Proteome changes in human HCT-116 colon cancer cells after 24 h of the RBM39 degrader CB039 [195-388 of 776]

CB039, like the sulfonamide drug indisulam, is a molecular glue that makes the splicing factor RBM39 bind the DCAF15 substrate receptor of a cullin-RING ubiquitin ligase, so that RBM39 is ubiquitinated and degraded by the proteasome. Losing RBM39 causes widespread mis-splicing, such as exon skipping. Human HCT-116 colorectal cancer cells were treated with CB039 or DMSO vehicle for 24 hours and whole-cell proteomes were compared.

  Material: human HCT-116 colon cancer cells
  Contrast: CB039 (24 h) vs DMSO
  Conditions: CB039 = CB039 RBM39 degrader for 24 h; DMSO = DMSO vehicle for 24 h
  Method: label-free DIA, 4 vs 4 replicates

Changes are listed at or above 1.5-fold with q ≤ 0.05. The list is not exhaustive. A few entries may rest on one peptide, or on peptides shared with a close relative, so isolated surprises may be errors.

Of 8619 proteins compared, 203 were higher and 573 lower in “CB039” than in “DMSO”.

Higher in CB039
  VEZT (Vezatin)  1.7×, 4/4 agree
  BTN2A1 (Butyrophilin subfamily 2 member A1)  1.7×, 4/4 agree
  ODC1 (Ornithine decarboxylase)  1.7×, 4/4 agree
  SINHCAF (SIN3-HDAC complex-associated factor)  1.7×, 4/4 agree
  CENPF (Centromere protein F)  1.7×, 4/4 agree
  PHLPP1 (PH domain leucine-rich repeat-containing protein phosphatase 1)  1.7×, 4/4 agree
  TDG (G/T mismatch-specific thymine DNA glycosylase)  1.7×, 4/4 agree
  NMU (Neuromedin-U)  1.7×, 4/4 agree
  SUGP2 (SURP and G-patch domain-containing protein 2)  1.7×, 4/4 agree
  BOD1 (Biorientation of chromosomes in cell division protein 1)  1.7×, 4/4 agree
  PTBP2 (Polypyrimidine tract-binding protein 2)  1.7×, 4/4 agree
  CHMP1B (Charged multivesicular body protein 1b)  1.7×, 4/4 agree
  NEO1 (Neogenin)  1.7×, 4/4 agree
  CWC25 (Pre-mRNA-splicing factor CWC25 homolog)  1.7×, 4/4 agree
  RNPC3 (RNA-binding region-containing protein 3)  1.7×, 4/4 agree
  TOR1AIP2 (Torsin-1A-interacting protein 2)  1.7×, 4/4 agree
  THBS1 (Thrombospondin-1)  1.7×, 4/4 agree
  NSUN3 (tRNA (cytosine(34)-C(5))-methyltransferase, mitochondrial)  1.7×, 4/4 agree
  VPS13A (Intermembrane lipid transfer protein VPS13A)  1.7×, 4/4 agree
  ZNF845 (Zinc finger protein 845)  1.7×, 4/4 agree
  TSC22D2 (TSC22 domain family protein 2)  1.7×, 4/4 agree
  NLRC4 (NLR family CARD domain-containing protein 4)  1.7×, 4/4 agree
  MRPL54 (Large ribosomal subunit protein mL54)  1.7×, 4/4 agree
  GLUL (Glutamine synthetase)  1.7×, 4/4 agree
  DNAJC5 (DnaJ homolog subfamily C member 5)  1.7×, 4/4 agree
  DUSP4 (Dual specificity protein phosphatase 4)  1.7×, 4/4 agree
  TAMM41 (Phosphatidate cytidylyltransferase, mitochondrial)  1.7×, 4/4 agree
  PATZ1 (POZ-, AT hook-, and zinc finger-containing protein 1)  1.7×, 4/4 agree
  TMEM11 (Transmembrane protein 11, mitochondrial)  1.7×, 4/4 agree
  ZNF444 (Zinc finger protein 444)  1.6×, 4/4 agree
  TIA1/TIAL1 (Cytotoxic granule associated RNA binding protein TIA1)  1.6×, 4/4 agree
  MMAA (Methylmalonic aciduria type A protein, mitochondrial)  1.6×, 4/4 agree
  MEX3A/MEX3C/MEX3D (RNA-binding protein MEX3A)  1.6×, 4/4 agree
  ZNHIT2 (Zinc finger HIT domain-containing protein 2)  1.6×, 4/4 agree
  TSC22D1 (TSC22 domain family protein 1)  1.6×, 4/4 agree
  CFDP1 (Craniofacial development protein 1)  1.6×, 4/4 agree
  CCDC12 (Coiled-coil domain-containing protein 12)  1.6×, 4/4 agree
  ZNF24 (Zinc finger protein 24)  1.6×, 4/4 agree
  TMBIM6 (Bax inhibitor 1)  1.6×, 4/4 agree
  NUDCD2 (NudC domain-containing protein 2)  1.6×, 4/4 agree
  TMUB1 (Transmembrane and ubiquitin-like domain-containing protein 1)  1.6×, 4/4 agree
  TEAD3 (Transcriptional enhancer factor TEF-5)  1.6×, 4/4 agree
  ZDHHC7 (Palmitoyltransferase ZDHHC7)  1.6×, 4/4 agree
  COX7C (Cytochrome c oxidase subunit 7C, mitochondrial)  1.6×, 4/4 agree
  POU2F1 (POU domain, class 2, transcription factor 1)  1.6×, 4/4 agree
  TSPAN5 (Tetraspanin-5)  1.6×, 4/4 agree
  CCNL2 (Cyclin-L2)  1.6×, 4/4 agree
  WDR5B (WD repeat-containing protein 5B)  1.6×, 4/4 agree
  ZNF114 (Zinc finger protein 114)  1.6×, 4/4 agree
  SDC4 (Syndecan-4)  1.6×, 4/4 agree
  OTUD6B (Deubiquitinase OTUD6B)  1.6×, 4/4 agree
  PRC1 (Protein regulator of cytokinesis 1)  1.6×, 4/4 agree
  IL6ST (Interleukin-6 receptor subunit beta)  1.6×, 4/4 agree
  LTBR (Tumor necrosis factor receptor superfamily member 3)  1.6×, 4/4 agree
  TANK (TRAF family member-associated NF-kappa-B activator)  1.6×, 4/4 agree
  MAP1LC3B2/MAP1LC3B (Microtubule-associated protein 1 light chain 3 beta 2)  1.6×, 4/4 agree
  SMNDC1 (Survival of motor neuron-related-splicing factor 30)  1.6×, 4/4 agree
  SIX4 (Homeobox protein SIX4)  1.6×, 4/4 agree
  SRRM2 (Serine/arginine repetitive matrix protein 2)  1.6×, 4/4 agree
  KDM4A (Lysine-specific demethylase 4A)  1.6×, 4/4 agree
  ZNF460 (Zinc finger protein 460)  1.6×, 4/4 agree
  SF1 (Splicing factor 1)  1.6×, 4/4 agree
  C1orf226 (Uncharacterized protein C1orf226)  1.6×, 4/4 agree
  GPBP1 (Vasculin)  1.6×, 4/4 agree
  ACTMAP (Actin maturation protease)  1.6×, 4/4 agree
  WDR76 (WD repeat-containing protein 76)  1.6×, 4/4 agree
  NUSAP1 (Nucleolar and spindle-associated protein 1)  1.6×, 4/4 agree
  ZNF362/ZNF384 (Zinc finger protein 362)  1.6×, 4/4 agree
  ARHGDIB (Rho GDP-dissociation inhibitor 2)  1.6×, 4/4 agree
  BTBD10 (BTB/POZ domain-containing protein 10)  1.6×, 4/4 agree
  SPTBN4 (Spectrin beta chain, non-erythrocytic 4)  1.6×, 4/4 agree
  PTOV1 (Prostate tumor-overexpressed gene 1 protein)  1.6×, 4/4 agree
  CSNK1E (Casein kinase I isoform epsilon)  1.6×, 4/4 agree
  IGFBP6 (Insulin-like growth factor-binding protein 6)  1.6×, 4/4 agree
  FTH1 (Ferritin heavy chain)  1.6×, 4/4 agree
  ZNF696 (Zinc finger protein 696)  1.6×, 4/4 agree
  TPX2 (Targeting protein for Xklp2)  1.6×, 4/4 agree
  RAB33B (Ras-related protein Rab-33B)  1.6×, 4/4 agree
  PROSER2 (Proline and serine-rich protein 2)  1.6×, 4/4 agree
  EIF4A2 (Eukaryotic initiation factor 4A-II)  1.6×, 4/4 agree
  CPPED1 (Serine/threonine-protein phosphatase CPPED1)  1.6×, 4/4 agree
  DMPK (Myotonin-protein kinase)  1.6×, 4/4 agree
  ZNF580 (Zinc finger protein 580)  1.6×, 4/4 agree
  THEM6 (Protein THEM6)  1.6×, 4/4 agree
  SLC39A10 (Zinc transporter ZIP10)  1.6×, 4/4 agree
  SLC38A2 (Sodium-coupled neutral amino acid symporter 2)  1.6×, 4/4 agree
  KBTBD4 (Kelch repeat and BTB domain-containing protein 4)  1.6×, 4/4 agree
  SPATS2 (Spermatogenesis-associated serine-rich protein 2)  1.6×, 4/4 agree
  CCNB2 (G2/mitotic-specific cyclin-B2)  1.6×, 4/4 agree
  VASN (Vasorin)  1.6×, 4/4 agree
  OSCP1 (Protein OSCP1)  1.5×, 4/4 agree
  BMI1 (Polycomb complex protein BMI-1)  1.5×, 4/4 agree
  PDE7A (High affinity 3',5'-cyclic-AMP phosphodiesterase 7A)  1.5×, 4/4 agree
  BRD9 (Bromodomain-containing protein 9)  1.5×, 4/4 agree
  ZBTB44 (Zinc finger and BTB domain-containing protein 44)  1.5×, 4/4 agree
  XPNPEP3 (Xaa-Pro aminopeptidase 3)  1.5×, 4/4 agree
  FKBP14 (Peptidyl-prolyl cis-trans isomerase FKBP14)  1.5×, 4/4 agree

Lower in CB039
  GMCL1 (Germ cell-less protein-like 1)  2.4×, 2/2 agree
  FAAP20 (Fanconi anemia core complex-associated protein 20)  2.4×, 3/3 agree
  ATAD5 (ATPase family AAA domain-containing protein 5)  2.4×, 4/4 agree
  CASP9 (Caspase-9)  2.4×, 4/4 agree
  EPG5 (Ectopic P granules protein 5 homolog)  2.4×, 4/4 agree
  ZNF276 (Zinc finger protein 276)  2.4×, 4/4 agree
  UPF3A (Regulator of nonsense transcripts 3A)  2.3×, 3/3 agree
  UBE3B (Ubiquitin-protein ligase E3B)  2.3×, 4/4 agree
  TMEM131 (Transmembrane protein 131)  2.3×, 4/4 agree
  TPGS1 (Tubulin polyglutamylase complex subunit 1)  2.3×, 4/4 agree
  WHR1 (Winged helix repair factor 1)  2.3×, 3/3 agree
  ALKBH3 (Alpha-ketoglutarate-dependent dioxygenase alkB homolog 3)  2.3×, 4/4 agree
  SYTL4 (Synaptotagmin-like protein 4)  2.3×, 4/4 agree
  ZSWIM8 (Zinc finger SWIM domain-containing protein 8)  2.3×, 4/4 agree
  PEG10 (Retrotransposon-derived protein PEG10)  2.3×, 4/4 agree
  CLCN2 (Chloride channel protein 2)  2.3×, 4/4 agree
  ASAP3 (Arf-GAP with SH3 domain, ANK repeat and PH domain-containing protein 3)  2.3×, 3/3 agree
  NGLY1 (Peptide-N(4)-(N-acetyl-beta-glucosaminyl)asparagine amidase)  2.2×, 4/4 agree
  DEPTOR (DEP domain-containing mTOR-interacting protein)  2.2×, 3/3 agree
  C14orf119 (Uncharacterized protein C14orf119)  2.2×, 4/4 agree
  IFIH1 (Interferon-induced helicase C domain-containing protein 1)  2.2×, 4/4 agree
  CENPT (Centromere protein T)  2.2×, 4/4 agree
  ARHGEF28 (Rho guanine nucleotide exchange factor 28)  2.2×, 4/4 agree
  SLC8B1 (Mitochondrial sodium/calcium exchanger protein)  2.2×, 4/4 agree
  RGPD5 (RANBP2-like and GRIP domain-containing protein 5/6)  2.2×, 4/4 agree
  RNF115 (E3 ubiquitin-protein ligase RNF115)  2.2×, 4/4 agree
  ASIC1 (Acid-sensing ion channel 1)  2.2×, 4/4 agree
  SARAF (Store-operated calcium entry-associated regulatory factor)  2.2×, 2/2 agree
  SECISBP2 (Selenocysteine insertion sequence-binding protein 2)  2.2×, 4/4 agree
  CENPK (Centromere protein K)  2.2×, 3/3 agree
  GPSM1 (G-protein-signaling modulator 1)  2.2×, 4/4 agree
  TBC1D14 (TBC1 domain family member 14)  2.2×, 4/4 agree
  SIK3 (Serine/threonine-protein kinase SIK3)  2.2×, 4/4 agree
  ZFC3H1 (Zinc finger C3H1 domain-containing protein)  2.1×, 4/4 agree
  MITD1 (MIT domain-containing protein 1)  2.1×, 4/4 agree
  TRDMT1 (tRNA (cytosine(38)-C(5))-methyltransferase)  2.1×, 4/4 agree
  PNPLA2 (Patatin-like phospholipase domain-containing protein 2)  2.1×, 4/4 agree
  MCL1 (Induced myeloid leukemia cell differentiation protein Mcl-1)  2.1×, 4/4 agree
  RTTN (Rotatin)  2.1×, 4/4 agree
  SLC25A44 (Solute carrier family 25 member 44)  2.1×, 4/4 agree
  TMCO4 (Transmembrane and coiled-coil domain-containing protein 4)  2.1×, 4/4 agree
  ELOVL1 (Very long chain fatty acid elongase 1)  2.1×, 4/4 agree
  RWDD2B (RWD domain-containing protein 2B)  2.1×, 3/3 agree
  TNK2 (Activated CDC42 kinase 1)  2.1×, 4/4 agree
  CLUAP1 (Clusterin-associated protein 1)  2.1×, 3/3 agree
  IQGAP3 (Ras GTPase-activating-like protein IQGAP3)  2.1×, 4/4 agree
  TMC6 (Transmembrane channel-like protein 6)  2.1×, 2/2 agree
  GRTP1 (Growth hormone-regulated TBC protein 1)  2.1×, 4/4 agree
  PLCD1 (1-phosphatidylinositol 4,5-bisphosphate phosphodiesterase delta-1)  2.1×, 4/4 agree
  RHOBTB3 (Rho-related BTB domain-containing protein 3)  2.1×, 4/4 agree
  CENPX (Centromere protein X)  2.1×, 3/3 agree
  PMM1 (Phosphomannomutase 1)  2.1×, 4/4 agree
  STYX (Serine/threonine/tyrosine-interacting protein)  2.1×, 4/4 agree
  RBM5 (RNA-binding protein 5)  2.1×, 4/4 agree
  MTRR (Methionine synthase reductase)  2.1×, 4/4 agree
  RBM38 (RNA-binding protein 38)  2.1×, 4/4 agree
  AGTPBP1 (Cytosolic carboxypeptidase 1)  2.1×, 4/4 agree
  TMLHE (Trimethyllysine dioxygenase, mitochondrial)  2.1×, 4/4 agree
  M1AP (Meiosis 1 arrest protein)  2.1×, 4/4 agree
  BBS4 (BBSome complex member BBS4)  2×, 4/4 agree
  TASOR (Protein TASOR)  2×, 4/4 agree
  CENPP (Centromere protein P)  2×, 4/4 agree
  EEF2KMT (Protein-lysine N-methyltransferase EEF2KMT)  2×, 4/4 agree
  MYO10 (Unconventional myosin-X)  2×, 4/4 agree
  RAB26 (Ras-related protein Rab-26)  2×, 4/4 agree
  MTHFR (Methylenetetrahydrofolate reductase (NADPH))  2×, 4/4 agree
  INPP5J (Phosphatidylinositol 4,5-bisphosphate 5-phosphatase A)  2×, 4/4 agree
  DENND5B (DENN domain-containing protein 5B)  2×, 4/4 agree
  FBXW5 (F-box/WD repeat-containing protein 5)  2×, 4/4 agree
  VWA5B2 (von Willebrand factor A domain-containing protein 5B2)  2×, 4/4 agree
  LZTR1 (Leucine-zipper-like transcriptional regulator 1)  2×, 4/4 agree
  RECQL5 (ATP-dependent DNA helicase Q5)  2×, 4/4 agree
  TRPT1 (tRNA 2'-phosphotransferase 1)  2×, 4/4 agree
  PEX26 (Peroxisome assembly protein 26)  2×, 4/4 agree
  NPRL2 (GATOR1 complex protein NPRL2)  2×, 3/3 agree
  KIFC1 (Kinesin-like protein KIFC1)  2×, 4/4 agree
  CDC25C (M-phase inducer phosphatase 3)  2×, 4/4 agree
  IFT172 (Intraflagellar transport protein 172 homolog)  2×, 4/4 agree
  PHLDA3 (Pleckstrin homology-like domain family A member 3)  2×, 2/2 agree
  RASAL1 (RasGAP-activating-like protein 1)  2×, 4/4 agree
  EZH2 (Histone-lysine N-methyltransferase EZH2)  2×, 4/4 agree
  CEP78 (Centrosomal protein of 78 kDa)  2×, 4/4 agree
  MYO19 (Unconventional myosin-XIX)  2×, 4/4 agree
  RPAP2 (Putative RNA polymerase II subunit B1 CTD phosphatase RPAP2)  2×, 4/4 agree
  SYNE4 (Nesprin-4)  2×, 4/4 agree
  BCL3 (B-cell lymphoma 3 protein)  2×, 4/4 agree
  CDC45 (Cell division control protein 45 homolog)  2×, 4/4 agree
  PPP1R21 (Protein phosphatase 1 regulatory subunit 21)  2×, 4/4 agree
  RARG (Retinoic acid receptor gamma)  2×, 4/4 agree
  PEX19 (Peroxisomal biogenesis factor 19)  2×, 4/4 agree
  CPEB4 (Cytoplasmic polyadenylation element-binding protein 4)  2×, 4/4 agree
  SLC7A11 (Cystine/glutamate transporter)  2×, 4/4 agree
  IFT140 (Intraflagellar transport protein 140 homolog)  2×, 4/4 agree
  CUL7 (Cullin-7)  2×, 4/4 agree
  PCNT (Pericentrin)  2×, 4/4 agree
  ASPM (Abnormal spindle-like microcephaly-associated protein)  1.9×, 3/3 agree
  PIK3C2A (Phosphatidylinositol 4-phosphate 3-kinase C2 domain-containing subunit alpha)  1.9×, 4/4 agree